== Urinary metabolites of Swiss Webster mice colonized with a six-member gut community including Clostridium sporogenes ==

Germ-free adult male Swiss Webster mice were colonized with Clostridium sporogenes together with Bacteroides thetaiotaomicron, Collinsella aerofaciens, Eubacterium rectale, Parabacteroides distasonis and Edwardsiella tarda, then sampled after four weeks. C. sporogenes reductively converts aromatic amino acids into compounds such as phenylpropionic acid, which the host can turn into glycine conjugates. Urinary metabolites were annotated by retention time and mass against authentic standards.

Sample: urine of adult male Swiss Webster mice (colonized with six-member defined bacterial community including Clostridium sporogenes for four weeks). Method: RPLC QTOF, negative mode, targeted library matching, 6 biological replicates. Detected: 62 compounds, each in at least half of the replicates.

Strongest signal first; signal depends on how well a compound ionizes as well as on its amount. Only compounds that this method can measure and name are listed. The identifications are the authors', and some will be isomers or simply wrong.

1. Hippuric acid
2. Phenylacetylglycine
3. Indoxyl sulfate
4. Cinnamoylglycine
5. Isovalerylglycine
6. 2,6-Dihydroxybenzoic acid
7. Hexanoylglycine
8. Citric acid or Isocitric acid
9. N-Formylmethionine
10. Arabinose
11. 2-Hydroxyhippuric acid
12. Methylmaleic acid or Itaconic acid
13. Pantothenic acid
14. Taurine
15. 3-Phenylpropionylglycine
16. Aconitic acid
17. Thioacetic acid
18. Gluconic acid
19. Hydroxyphenyllactic acid
20. N-Butyrylglycine
21. Tiglylglycine
22. Allantoin
23. 4-Pyridoxic acid
24. Xanthurenic acid
25. Glutamic acid
26. N-Acetylleucine
27. Isethionic acid
28. N-(2-Furoyl)glycine
29. N-Acetylmethionine
30. 3-(4-Hydroxyphenyl)pyruvic acid
31. Catechol
32. Methylmalonic acid or Succinic acid
33. Kynurenic acid
34. 4-Hydroxyproline or 5-Aminolevulinic acid
35. 5-Sulfosalicylic acid
36. Pyroglutamic acid
37. Hydroxyglutaric acid or Citramalic acid
38. Indolelactic acid
39. Glucuronic acid
40. Hydroxyadipic acid or 3-Hydroxy-3-methylglutaric acid
41. Uric acid
42. Hexose
43. N-Acetylglutamic acid
44. 2,4-Dihydroxybutanoic acid
45. 6-Hydroxynicotinic acid
46. 2-Hydroxy-3-methylpentanoic acid or 2-Hydroxy-4-methylpentanoic acid
47. 2-Isopropylmalic acid
48. Pyruvic acid
49. 8-Hydroxyquinoline or Indole-3-carboxaldehyde
50. Methyl beta-galactoside
51. Deoxyuridine
52. Glycerol 2-phosphate
53. Gulonic acid gamma-lactone
54. m-Hydroxyhippuric acid
55. Uracil
56. Syringic acid
57. 3-Phenyllactic acid
58. Linoleic acid
59. Galactitol or Mannitol
60. Galactaric acid or Saccharic acid
61. Xanthine
62. 4-Hydroxyphenylacetic acid

Hippuric acid dominates and cinnamoylglycine is also prominent, while 3-phenylpropionylglycine is present at a much lower level. All three are glycine conjugates of phenylalanine-derived acids, consistent with C. sporogenes metabolism of aromatic amino acids. Indoxyl sulfate, a host conjugate of bacterial indole, is also near the top.